## QDR3 – Quinidine resistance protein 3, Saccharomyces cerevisiae [P38227]

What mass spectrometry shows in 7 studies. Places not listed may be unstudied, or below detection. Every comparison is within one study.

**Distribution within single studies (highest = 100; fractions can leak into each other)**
* fractions of cultured cells: ER membranes, Rtn1 immunoisolation 100, carbonate-washed membranes 68, crude membranes 32, whole 20

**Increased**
* desiccated and rehydrated soluble fraction vs total lysate [clarified lysate of Saccharomyces cerevisiae BY4742 cells from log-phase culture]: 1.9-fold (n=3)
* oleate vs glucose as carbon source [whole cells of Saccharomyces cerevisiae strain BY4741]: quantified only in oleate (n=4)

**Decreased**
* atg13 deletion vs wild type, both under nitrogen starvation [Saccharomyces cerevisiae W303-derived yeast cells]: 2.1-fold (n=3)
* atg13 pho81 double deletion vs wild type, both under nitrogen starvation [Saccharomyces cerevisiae W303-derived yeast cells]: 2-fold (n=3)

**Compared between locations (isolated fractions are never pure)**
* Elo3-isolated ER membranes vs whole cell lysate [Saccharomyces cerevisiae cells expressing Elo3 bait grown in SCD complete medium]: 11-fold higher (n=3)
* Rtn1-isolated ER membranes vs whole cell lysate [Saccharomyces cerevisiae cells expressing Rtn1 bait grown in SCD complete medium]: 11-fold higher (n=3)

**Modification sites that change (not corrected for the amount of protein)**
* S360 phosphorylation (P38227): nitrogen starvation vs exponential growth, wild type [Saccharomyces cerevisiae wild-type cells grown in synthetic dextrose complete medium]: 9.6-fold higher (n=6)
* S419 phosphorylation (P38227): nitrogen starvation vs exponential growth, wild type [Saccharomyces cerevisiae wild-type cells grown in synthetic dextrose complete medium]: 1.6-fold lower (n=6)
* S437 phosphorylation (P38227): nitrogen starvation vs exponential growth, wild type [Saccharomyces cerevisiae wild-type cells grown in synthetic dextrose complete medium]: 1.9-fold lower (n=6)
* S54 phosphorylation (P38227): rim15 deletion vs wild type, both treated with rapamycin for 1 h [Saccharomyces cerevisiae cells grown in synthetic dextrose complete medium]: 2.6-fold higher (n=3)
* S54 phosphorylation (P38227): rapamycin for 1 h vs untreated, in npr1 deletion cells [Saccharomyces cerevisiae cells grown in synthetic dextrose complete medium]: 1.6-fold higher (n=3)
* S57 phosphorylation (P38227): nitrogen starvation vs exponential growth, wild type [Saccharomyces cerevisiae wild-type cells grown in synthetic dextrose complete medium]: 1.8-fold higher (n=6)
* S57 phosphorylation (P38227): starvation vs exponential growth [Saccharomyces cerevisiae BY4741 cells]: 5.3-fold lower (n=2)
* S72 phosphorylation (P38227): rapamycin for 1 h vs untreated, in npr1 deletion cells [Saccharomyces cerevisiae cells grown in synthetic dextrose complete medium]: 2-fold higher (n=3)
* T371 phosphorylation (P38227): rapamycin for 1 h vs untreated, in npr1 deletion cells [Saccharomyces cerevisiae cells grown in synthetic dextrose complete medium]: 1.6-fold higher (n=3)
* T425 phosphorylation (P38227): starvation vs exponential growth [Saccharomyces cerevisiae BY4741 cells]: 27-fold lower (n=2)